RPS29A, Small ribosomal subunit protein uS14z/uS14y/uS14x in Arabidopsis thaliana

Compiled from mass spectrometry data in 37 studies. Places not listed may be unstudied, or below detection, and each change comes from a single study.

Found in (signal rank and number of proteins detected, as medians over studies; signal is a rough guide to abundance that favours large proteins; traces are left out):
• embryo — #67 of 1900 (1 study)
• mature pollen — #100 of 3700 (1 study)
• cell suspension culture — #340 of 4800 (1 study)
• cultured cells — #510 of 4700 (2 studies, 160 to 860)
• seed — #680 of 7800 (1 study)
• whole plant — #1500 of 7600 (2 studies, 160 to 2800)
• rosette — #970 of 3100 (4 studies, 170 to 1400)
• root — #1400 of 5700 (6 studies, 600 to 2100)
• seedling — #1300 of 3900 (12 studies, middle half 660 to 1800)
• shoot — #1700 of 5200 (4 studies, 990 to 3200)
• seedling (Arabidopsis thaliana with Actinacidiphila bryophytorum) — #1500 of 2400 (1 study)
• seedling (Arabidopsis thaliana with Actinacidiphila cocklensis) — #1600 of 2400 (1 study)
• leaf — #2500 of 4000 (2 studies)

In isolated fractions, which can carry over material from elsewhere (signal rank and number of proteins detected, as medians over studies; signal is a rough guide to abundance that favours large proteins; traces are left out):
• root, plasma membrane — #460 of 4800 (1 study)
• seed, monosomes — #690 of 6300 (1 study)
• leaf, membranes — #750 of 2600 (1 study)
• seed, polysomes — #1800 of 6400 (1 study)

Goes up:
• cold (5 °C, 7 days) at low light vs 20 °C at standard light, both with dexamethasone, in leaves of hydroponically grown Arabidopsis thaliana plants carrying dexamethasone-inducible HvCKX2 (DEX:CKX): 2.8x
• gnat7 knockout vs wild type, in rosette leaves of 7-week-old Arabidopsis thaliana Col-0 plants grown in short days: 1.7x (n=4)
• imbibed (48 h) vs freshly harvested seeds, polysomal fraction, in seeds of Arabidopsis thaliana accession Col-0: 5.1x (n=3)
• lincomycin vs untreated, in Col-0, in 6-day-old Arabidopsis thaliana Col-0 seedlings: 2.7x (n=3)
• carbon starvation vs control with carbon, in Arabidopsis thaliana Col-0 plants: 6.6x (n=4)

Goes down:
• Cvi-0 vs Col-0, imbibed seeds, monosomal fraction, in seeds of Arabidopsis thaliana accession Cvi-0 vs seeds of Arabidopsis thaliana accession Col-0: 9.6x (n=3)
• Cvi-0 vs Col-0, imbibed seeds, polysomal fraction, in seeds of Arabidopsis thaliana accession Cvi-0 vs seeds of Arabidopsis thaliana accession Col-0: 8.9x (n=3)
• carbon starvation vs control with carbon, in atg5 knockout, in Arabidopsis thaliana plants: 20x (n=4)
• carbon starvation vs control with carbon, in atg8 nine-gene mutant, in Arabidopsis thaliana plants: 16x (n=4)

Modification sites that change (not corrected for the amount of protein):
• K48 ubiquitination (K-ε-GG) (Q680P8): dexamethasone (10 µM, 6 h, VND7 induction) vs mock, in VND7-VP16-GR line, in 10-day-old Arabidopsis thaliana seedlings: 1.7x lower (n=4)